Myo7a (Myosin VIIA), Rattus norvegicus [Q8CJE3]

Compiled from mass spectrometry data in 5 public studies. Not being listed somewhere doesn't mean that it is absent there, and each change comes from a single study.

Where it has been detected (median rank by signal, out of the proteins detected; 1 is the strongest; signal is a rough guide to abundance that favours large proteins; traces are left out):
* Sertoli cells  no. 1200 of 4400 (1 study)
* kidney  no. 2200 of 7300 (3 studies, 1800 to 2400)
* testis  no. 2000 of 5600 (1 study)
* kidney tubules  no. 2100 of 5900 (1 study)
* spermatocytes  no. 2400 of 4300 (1 study)
* glomerulus  no. 3100 of 6200 (1 study)
* spermatids  no. 2800 of 4200 (1 study)

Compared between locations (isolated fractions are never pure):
* tubules vs glomeruli, after ex vivo perifusion [Rattus norvegicus]: 2.6-fold higher (n=3)
* lung vs kidney [Rattus norvegicus]: quantified only in kidney (n=4)